Title: Os04g0687100 – inorganic diphosphatase, Oryza sativa [Q7XTL6]

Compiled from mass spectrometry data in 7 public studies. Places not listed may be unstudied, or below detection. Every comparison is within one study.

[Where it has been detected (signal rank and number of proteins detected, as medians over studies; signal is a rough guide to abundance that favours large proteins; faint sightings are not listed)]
cultured cells; rank 210 of 1900 (1 study)
shoot; rank 510 of 4300 (1 study)
shoot (Oryza sativa with Rhizoctonia solani); rank 520 of 4300 (1 study)
seed; rank 660 of 6000 (1 study)
leaf; rank 860 of 7500 (3 studies, 620 to 1700)
seedling; rank 1000 of 4200 (1 study)

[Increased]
Schizotetranychus oryzae infestation vs control — leaves of greenhouse-grown Oryza sativa cv. Nipponbare plants — 2.1x (n=3)